Plasmodium berghei PBANKA_1338900 – glideosome associated protein with multiple membrane spans 1, putative

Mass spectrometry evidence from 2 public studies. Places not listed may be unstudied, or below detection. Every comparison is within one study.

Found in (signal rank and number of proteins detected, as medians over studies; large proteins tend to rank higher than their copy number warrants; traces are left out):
  schizonts  no. 480 of 1800 (1 study)
  salivary gland (Anopheles gambiae with Plasmodium berghei)  no. 1800 of 3000 (1 study)

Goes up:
  Plasmodium berghei infection vs uninfected, in salivary glands of adult female Anopheles gambiae mosquitoes: quantified only in P. berghei infected (n=3)